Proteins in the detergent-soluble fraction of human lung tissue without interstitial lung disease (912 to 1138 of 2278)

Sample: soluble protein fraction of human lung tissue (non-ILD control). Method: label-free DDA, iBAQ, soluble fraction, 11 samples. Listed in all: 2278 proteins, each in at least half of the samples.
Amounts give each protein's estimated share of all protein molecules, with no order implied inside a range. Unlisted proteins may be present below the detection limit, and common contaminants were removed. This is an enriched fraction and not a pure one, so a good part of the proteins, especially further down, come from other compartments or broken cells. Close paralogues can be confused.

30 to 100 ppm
Gene	Protein id	Name	Annotated in
AARS1	P49588	Alanine--tRNA ligase, cytoplasmic	cytoplasm and nucleus
ABHD14B	Q96IU4	Putative protein-lysine deacylase ABHD14B	cytoplasm and nucleus
ACADM	P11310	Medium-chain specific acyl-CoA dehydrogenase, mitochondrial	mitochondrion
ACE	P12821	Angiotensin-converting enzyme	cell membrane and cytoplasm
ACOT9	Q9Y305	Acyl-coenzyme A thioesterase 9, mitochondrial	mitochondrion
ACP5	P13686	Tartrate-resistant acid phosphatase type 5	lysosome
ACSL1	P33121	Long-chain-fatty-acid--CoA ligase 1	mitochondrion and peroxisome
ADD3	Q9UEY8	Gamma-adducin	cytoplasm and cytoskeleton
AFM	P43652	Afamin	secreted
AHCYL1	O43865	S-adenosylhomocysteine hydrolase-like protein 1	endoplasmic reticulum and cytoplasm
AHSA1	O95433	Activator of 90 kDa heat shock protein ATPase homolog 1	cytoplasm and cytosol
AKAP12	Q02952	A-kinase anchor protein 12	cytoplasm and cell cortex
ALCAM	Q13740	CD166 antigen	cell membrane and cell projection
ALDH7A1	P49419	Alpha-aminoadipic semialdehyde dehydrogenase	cytoplasm and cytosol
ANP32A	P39687	Acidic leucine-rich nuclear phosphoprotein 32 family member A	nucleus and cytoplasm
AP2A2	O94973	AP-2 complex subunit alpha-2	cell membrane and membrane
AP2M1	Q96CW1	AP-2 complex subunit mu	cell membrane and membrane
ARL1	P40616	ADP-ribosylation factor-like protein 1	Golgi and membrane
ARRB1	P49407	Beta-arrestin-1	cytoplasm and nucleus
ASPH	Q12797	Aspartyl/asparaginyl beta-hydroxylase	endoplasmic reticulum and sarcoplasmic reticulum membrane
ATIC	P31939	Bifunctional purine biosynthesis protein ATIC	cytoplasm and cytosol
ATP6V0D1	P61421	V-type proton ATPase subunit d 1	membrane and lysosome
AZU1	P20160	Azurocidin	cytoplasmic granule membrane
BCAT2	O15382	Branched-chain-amino-acid aminotransferase, mitochondrial	mitochondrion
BLMH	Q13867	Bleomycin hydrolase	cytoplasm and cytoplasmic granule
BSG	P35613	Basigin	melanosome and cell membrane
CAB39	Q9Y376	Calcium-binding protein 39	cytoplasm
CACYBP	Q9HB71	Calcyclin-binding protein	nucleus and cytoplasm
CALCRL	Q16602	Calcitonin gene-related peptide type 1 receptor	cell membrane
CBR3	O75828	Carbonyl reductase [NADPH] 3	cytoplasm
CBX1	P83916	Chromobox protein homolog 1	nucleus
CD14	P08571	Monocyte differentiation antigen CD14	cell membrane and secreted
CD163	Q86VB7	Scavenger receptor cysteine-rich type 1 protein M130	secreted and cell membrane
CHMP4A	Q9BY43	Charged multivesicular body protein 4a	cytoplasmic vesicle membrane and late endosome membrane
CISD1	Q9NZ45	CDGSH iron-sulfur domain-containing protein 1	mitochondrion
CLIC3	O95833	Chloride intracellular channel protein 3	nucleus and membrane
CNN2	Q99439	Calponin-2	
CPVL	Q9H3G5	Probable serine carboxypeptidase CPVL	
CRABP2	P29373	Cellular retinoic acid-binding protein 2	cytoplasm and endoplasmic reticulum
CRYAB	P02511	Alpha-crystallin B chain	cytoplasm and nucleus
CRYL1	Q9Y2S2	Lambda-crystallin homolog	cytoplasm
CSE1L	P55060	Exportin-2	cytoplasm and nucleus
CTSC	P53634	Dipeptidyl peptidase 1	lysosome
CTSS	P25774	Cathepsin S	lysosome and secreted
CYC1	P08574	Cytochrome c1, heme protein, mitochondrial	mitochondrion
CYFIP1	Q7L576	Cytoplasmic FMR1-interacting protein 1	cytoplasm and perinuclear region
CYGB	Q8WWM9	Cytoglobin	cytoplasm and nucleus
DARS1	P14868	Aspartate--tRNA ligase, cytoplasmic	cytoplasm and cytosol
DBI	P07108	Acyl-CoA-binding protein	endoplasmic reticulum and Golgi
DCTN1	Q14203	Dynactin subunit 1	cytoplasm and cytoskeleton
DDX1	Q92499	ATP-dependent RNA helicase DDX1	nucleus and cytoplasm
DEK	P35659	Protein DEK	nucleus
DIABLO	Q9NR28	Diablo IAP-binding mitochondrial protein	mitochondrion and cytoplasm
DLAT	P10515	Dihydrolipoyllysine-residue acetyltransferase component of pyruvate dehydrogenase complex, mitochondrial	mitochondrion
DNM2	P50570	Dynamin-2	cytoplasm and cytoskeleton
DPP3	Q9NY33	Dipeptidyl peptidase 3	cytoplasm and cytosol
DPP7	Q9UHL4	Dipeptidyl peptidase 2	lysosome and cytoplasmic vesicle
DYNC1I2	Q13409	Cytoplasmic dynein 1 intermediate chain 2	cytoplasm and cytoskeleton
DYNLRB1	Q9NP97	Dynein light chain roadblock-type 1	cytoplasm and cytoskeleton
EHD3	Q9NZN3	EH domain-containing protein 3	recycling endosome membrane and cell membrane
EIF2S3	P41091	Eukaryotic translation initiation factor 2 subunit 3	cytoplasm and cytosol
EIF3C	Q99613	Eukaryotic translation initiation factor 3 subunit C	cytoplasm
EIF3E	P60228	Eukaryotic translation initiation factor 3 subunit E	cytoplasm and nucleus
EIF3H	O15372	Eukaryotic translation initiation factor 3 subunit H	cytoplasm
EIF6	P56537	Eukaryotic translation initiation factor 6	cytoplasm and nucleus
ELAVL1	Q15717	ELAV-like protein 1	cytoplasm and nucleus
ENG	P17813	Endoglin	cell membrane
ERGIC1	Q969X5	Endoplasmic reticulum-Golgi intermediate compartment protein 1	endoplasmic reticulum and Golgi
ERLIN2	O94905	Erlin-2	endoplasmic reticulum
FAH	P16930	Fumarylacetoacetase	
FCGR3A	P08637	Low affinity immunoglobulin gamma Fc region receptor III-A	cell membrane and secreted
FLOT2	Q14254	Flotillin-2	cell membrane and membrane
GBE1	Q04446	1,4-alpha-glucan-branching enzyme	
GIMAP4	Q9NUV9	GTPase IMAP family member 4	cytoplasm and cytosol
GLIPR2	Q9H4G4	Golgi-associated plant pathogenesis-related protein 1	Golgi
GMFG	O60234	Glia maturation factor gamma	
GMPPB	Q9Y5P6	Mannose-1-phosphate guanylyltransferase catalytic subunit beta	cytoplasm
GNA11	P29992	Guanine nucleotide-binding protein subunit alpha-11	cell membrane and cytoplasm
GNAQ	P50148	Guanine nucleotide-binding protein G(q) subunit alpha	cell membrane and Golgi
GNPDA1	P46926	Glucosamine-6-phosphate deaminase 1	cytoplasm
GNS	P15586	N-acetylglucosamine-6-sulfatase	lysosome
GORASP2	Q9H8Y8	Golgi reassembly-stacking protein 2	Golgi and endoplasmic reticulum
GPD2	P43304	Glycerol-3-phosphate dehydrogenase, mitochondrial	mitochondrion
GSS	P48637	Glutathione synthetase	
GSTT1	P30711	Glutathione S-transferase theta-1	cytoplasm
H6PD	O95479	GDH/6PGL endoplasmic bifunctional protein	endoplasmic reticulum
HBQ1	P09105	Hemoglobin subunit theta-1	
HEXB	P07686	Beta-hexosaminidase subunit beta	lysosome and cytoplasmic vesicle
HIBADH	P31937	3-hydroxyisobutyrate dehydrogenase, mitochondrial	mitochondrion
HK3	P52790	Hexokinase-3	
HLA-DQB1	P01920	HLA class II histocompatibility antigen, DQ beta 1 chain	cell membrane and endoplasmic reticulum
HNMT	P50135	Histamine N-methyltransferase	cytoplasm
HNRNPAB	Q99729	Heterogeneous nuclear ribonucleoprotein A/B	nucleus and cytoplasm
HNRNPR	O43390	Heterogeneous nuclear ribonucleoprotein R	nucleus and microsome
HP1BP3	Q5SSJ5	Heterochromatin protein 1-binding protein 3	nucleus and chromosome
HPCAL1	P37235	Hippocalcin-like protein 1	membrane
IDH3A	P50213	Isocitrate dehydrogenase [NAD] subunit alpha, mitochondrial	mitochondrion
IFI16	Q16666	Gamma-interferon-inducible protein 16	nucleus and cytoplasm
IGHV5-51	A0A0C4DH38	Immunoglobulin heavy variable 5-51	secreted and cell membrane
IGHV6-1	A0A0B4J1U7	Immunoglobulin heavy variable 6-1	secreted and cell membrane
IMPA1	P29218	Inositol monophosphatase 1	cytoplasm
ISG15	P05161	Ubiquitin-like protein ISG15	cytoplasm and secreted
IST1	P53990	IST1 homolog	cytoplasmic vesicle and cytoplasm
ITGAM	P11215	Integrin alpha-M	cell membrane and membrane raft
KANK2	Q63ZY3	KN motif and ankyrin repeat domain-containing protein 2	cytoplasm and mitochondrion
KARS1	Q15046	Lysine--tRNA ligase	cytoplasm and cytosol
KHSRP	Q92945	Far upstream element-binding protein 2	nucleus and cytoplasm
KIF5B	P33176	Kinesin-1 heavy chain	cytoplasm and cytoskeleton
KTN1	Q86UP2	Kinectin	endoplasmic reticulum
LAMA4	Q16363	Laminin subunit alpha-4	secreted and extracellular space
LAMB1	P07942	Laminin subunit beta-1	secreted and extracellular space
LIMS1	P48059	LIM and senescent cell antigen-like-containing domain protein 1	cell junction and focal adhesion
LMCD1	Q9NZU5	LIM and cysteine-rich domains protein 1	cytoplasm and nucleus
LPCAT1	Q8NF37	Lysophosphatidylcholine acyltransferase 1	endoplasmic reticulum and Golgi
LSP1	P33241	Lymphocyte-specific protein 1	cell membrane
LYPLA1	O75608	Acyl-protein thioesterase 1	cytoplasm and cell membrane
LZIC	Q8WZA0	Protein LZIC	
M6PR	P20645	Cation-dependent mannose-6-phosphate receptor	lysosome
MAPK3	P27361	Mitogen-activated protein kinase 3	cytoplasm and nucleus
MATR3	P43243	Matrin-3	nucleus
MTCH2	Q9Y6C9	Mitochondrial carrier homolog 2	mitochondrion
MYO1B	O43795	Unconventional myosin-Ib	
NAP1L1	P55209	Nucleosome assembly protein 1-like 1	nucleus and melanosome
NAPRT	Q6XQN6	Nicotinate phosphoribosyltransferase	cytoplasm and cytosol
NARS1	O43776	Asparagine--tRNA ligase, cytoplasmic	cytoplasm
NAXE	Q8NCW5	NAD(P)H-hydrate epimerase	mitochondrion and secreted
NCEH1	Q6PIU2	Neutral cholesterol ester hydrolase 1	cell membrane and microsome
NDRG2	Q9UN36	Protein NDRG2	cytoplasm and perinuclear region
NDUFS3	O75489	NADH dehydrogenase [ubiquinone] iron-sulfur protein 3, mitochondrial	mitochondrion
NES	P48681	Nestin	
NIF3L1	Q9GZT8	NIF3-like protein 1	cytoplasm and nucleus
NIPSNAP1	Q9BPW8	Protein NipSnap homolog 1	mitochondrion
NIT2	Q9NQR4	Omega-amidase NIT2	cytoplasm
NPTN	Q9Y639	Neuroplastin	cell membrane and postsynaptic density
NSF	P46459	Vesicle-fusing ATPase	cytoplasm
NSFL1C	Q9UNZ2	NSFL1 cofactor p47	nucleus and Golgi
NUCKS1	Q9H1E3	Nuclear ubiquitous casein and cyclin-dependent kinase substrate 1	nucleus and chromosome
NUDC	Q9Y266	Nuclear migration protein nudC	cytoplasm and cytoskeleton
NUDT3	O95989	Diphosphoinositol polyphosphate phosphohydrolase 1	cytoplasm and nucleus
NUTF2	P61970	Nuclear transport factor 2	cytoplasm and cytosol
PDGFRB	P09619	Platelet-derived growth factor receptor beta	cell membrane and cytoplasmic vesicle
PDLIM1	O00151	PDZ and LIM domain protein 1	cytoplasm and cytoskeleton
PFKL	P17858	ATP-dependent 6-phosphofructokinase, liver type	cytoplasm
PHGDH	O43175	D-3-phosphoglycerate dehydrogenase	
PICALM	Q13492	Phosphatidylinositol-binding clathrin assembly protein	cell membrane and membrane
PITHD1	Q9GZP4	PITH domain-containing protein 1	cytoplasm
PML	P29590	Protein PML	nucleus and nucleoplasm
PON2	Q15165	Serum paraoxonase/arylesterase 2	membrane
POR	P16435	NADPH--cytochrome P450 reductase	endoplasmic reticulum
PSMB7	Q99436	Proteasome subunit beta type-7	cytoplasm and nucleus
PSMB8	P28062	Proteasome subunit beta type-8	cytoplasm and nucleus
PSMB9	P28065	Proteasome subunit beta type-9	cytoplasm and nucleus
PSMC3	P17980	26S proteasome regulatory subunit 6A	cytoplasm and nucleus
PSMC5	P62195	26S proteasome regulatory subunit 8	cytoplasm and nucleus
PSMC6	P62333	26S proteasome regulatory subunit 10B	cytoplasm and nucleus
PSMD10	O75832	26S proteasome non-ATPase regulatory subunit 10	cytoplasm and nucleus
PSMD12	O00232	26S proteasome non-ATPase regulatory subunit 12	
PSMD13	Q9UNM6	26S proteasome non-ATPase regulatory subunit 13	
PSMD2	Q13200	26S proteasome non-ATPase regulatory subunit 2	
PSMD3	O43242	26S proteasome non-ATPase regulatory subunit 3	
PSMD5	Q16401	26S proteasome non-ATPase regulatory subunit 5	
PSMD6	Q15008	26S proteasome non-ATPase regulatory subunit 6	
RAB13	P51153	Ras-related protein Rab-13	cell membrane and cytoplasmic vesicle membrane
RAB1B	Q9H0U4	Ras-related protein Rab-1B	cytoplasm and membrane
RAB23	Q9ULC3	Ras-related protein Rab-23	cell membrane and cytoplasm
RAB35	Q15286	Ras-related protein Rab-35	cell membrane and membrane
RABGGTA	Q92696	Geranylgeranyl transferase type-2 subunit alpha	
RAD23A	P54725	UV excision repair protein RAD23 homolog A	nucleus
RAD23B	P54727	UV excision repair protein RAD23 homolog B	nucleus and cytoplasm
RALB	P11234	Ras-related protein Ral-B	cell membrane and midbody
RARS1	P54136	Arginine--tRNA ligase, cytoplasmic	cytoplasm and cytosol
RECQL	P46063	ATP-dependent DNA helicase Q1	nucleus
RER1	O15258	Protein RER1	Golgi
RO60	P10155	RNA-binding protein RO60	cytoplasm
RPL13A	P40429	Large ribosomal subunit protein uL13	cytoplasm
RPL15	P61313	Large ribosomal subunit protein eL15	cytoplasm
RPL27	P61353	Large ribosomal subunit protein eL27	cytoplasm and cytosol
RPL3	P39023	Large ribosomal subunit protein uL3	nucleus and nucleolus
RPL34	P49207	Large ribosomal subunit protein eL34	cytoplasm and cytosol
RPL38	P63173	Large ribosomal subunit protein eL38	cytoplasm
RPL4	P36578	Large ribosomal subunit protein uL4	cytoplasm
RPS10	P46783	Small ribosomal subunit protein eS10	cytoplasm and nucleus
RPS19	P39019	Small ribosomal subunit protein eS19	cytoplasm and nucleus
RPS20	P60866	Small ribosomal subunit protein uS10	cytoplasm
RTN1	Q16799	Reticulon-1	endoplasmic reticulum and Golgi
RUVBL2	Q9Y230	RuvB-like 2	nucleus and nucleoplasm
SCPEP1	Q9HB40	Retinoid-inducible serine carboxypeptidase	secreted
SDC1	P18827	Syndecan-1	membrane and secreted
SDHA	P31040	Succinate dehydrogenase [ubiquinone] flavoprotein subunit, mitochondrial	mitochondrion
SDHB	P21912	Succinate dehydrogenase [ubiquinone] iron-sulfur subunit, mitochondrial	mitochondrion
SEC13	P55735	Protein SEC13 homolog	cytoplasmic vesicle and copii-coated vesicle membrane
SEPTIN9	Q9UHD8	Septin-9	cytoplasm and cytoskeleton
SERPINA6	P08185	Corticosteroid-binding globulin	secreted
SERPIND1	P05546	Heparin cofactor 2	
SF3B3	Q15393	Splicing factor 3B subunit 3	nucleus
SLC25A4	P12235	ADP/ATP translocase 1	mitochondrion and membrane
SMAP	O00193	Small acidic protein	
SNRPN	P63162	Small nuclear ribonucleoprotein-associated protein N	nucleus
SNTB1	Q13884	Beta-1-syntrophin	cell membrane and sarcolemma
SNX2	O60749	Sorting nexin-2	early endosome membrane and cell projection
SNX3	O60493	Sorting nexin-3	early endosome and cytoplasmic vesicle
SNX5	Q9Y5X3	Sorting nexin-5	endosome and early endosome
SRP9	P49458	Signal recognition particle 9 kDa protein	cytoplasm
STX12	Q86Y82	Syntaxin-12	endosome membrane and Golgi
SUCLA2	Q9P2R7	Succinate--CoA ligase [ADP-forming] subunit beta, mitochondrial	mitochondrion
SULT1A1	P50225	Sulfotransferase 1A1	cytoplasm
TAPBP	O15533	Tapasin	endoplasmic reticulum
TARS1	P26639	Threonine--tRNA ligase 1, cytoplasmic	cytoplasm
TECR	Q9NZ01	Very-long-chain enoyl-CoA reductase	endoplasmic reticulum
TES	Q9UGI8	Testin	cytoplasm and cell junction
TGFB1I1	O43294	Transforming growth factor beta-1-induced transcript 1 protein	cell junction and focal adhesion
TMEM205	Q6UW68	Transmembrane protein 205	membrane
TMX4	Q9H1E5	Thioredoxin-related transmembrane protein 4	nucleus and endoplasmic reticulum
TNS1	Q9HBL0	Tensin-1	cell surface and cell junction
TPPP3	Q9BW30	Tubulin polymerization-promoting protein family member 3	cytoplasm and cytoskeleton
TRAPPC3	O43617	Trafficking protein particle complex subunit 3	Golgi and endoplasmic reticulum
TUBB6	Q9BUF5	Tubulin beta-6 chain	cytoplasm and cytoskeleton
TWF1	Q12792	Twinfilin-1	cytoplasm and cytoskeleton
U2AF2	P26368	Splicing factor U2AF 65 kDa subunit	nucleus
UBE2M	P61081	NEDD8-conjugating enzyme Ubc12	
UBE2V1	Q13404	Ubiquitin-conjugating enzyme E2 variant 1	nucleus
UGGT1	Q9NYU2	UDP-glucose:glycoprotein glucosyltransferase 1	endoplasmic reticulum
VASP	P50552	Vasodilator-stimulated phosphoprotein	cytoplasm and cytoskeleton
VKORC1L1	Q8N0U8	Vitamin K epoxide reductase complex subunit 1-like protein 1	endoplasmic reticulum
VWF	P04275	von Willebrand factor	secreted and extracellular space
XPO1	O14980	Exportin-1	cytoplasm and nucleus
YARS1	P54577	Tyrosine--tRNA ligase, cytoplasmic	cytoplasm and nucleus